## Plasma proteome of susceptible chickens 48 hours after H7N1 avian influenza infection versus uninfected controls

Broiler chickens were inoculated with H7N1 highly pathogenic avian influenza virus, and birds that developed disease were classed as susceptible. Their plasma at 48 hours after inoculation, around the time deaths began, was compared with plasma from uninfected control birds, with several birds pooled per sample.

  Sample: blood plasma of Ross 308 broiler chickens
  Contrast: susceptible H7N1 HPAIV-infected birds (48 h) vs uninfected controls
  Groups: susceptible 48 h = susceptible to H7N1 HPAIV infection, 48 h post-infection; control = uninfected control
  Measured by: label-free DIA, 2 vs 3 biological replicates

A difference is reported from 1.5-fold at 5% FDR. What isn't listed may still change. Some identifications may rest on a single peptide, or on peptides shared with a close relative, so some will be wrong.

Of 579 proteins compared, 6 were higher and none lower in “susceptible 48 h” than in “control”.

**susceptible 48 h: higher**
  Transaldolase (TALDO1) — 14x, 2/2 agree
  Myeloid protein 1 (MIM1) — 13x, 2/2 agree
  Serum amyloid A protein (SAA) — 13x, 2/2 agree
  Prosaposin (PSAP) — 11x, 2/2 agree
  Interferon alpha inducible protein 6 (ISG12(2)) — 6.9x, 2/2 agree
  Orosomucoid 1 (ovoglycoprotein) (ORM1) — 2.6x, 2/2 agree

Serum amyloid A and orosomucoid are classic acute-phase proteins, and interferon alpha-inducible protein 6 (ISG12) is an interferon-stimulated gene product, so the increases fit a systemic inflammatory and antiviral response. Myeloid protein 1 is a granule protein of chicken myeloid cells, and its rise alongside prosaposin and transaldolase suggests release from activated or dying leukocytes.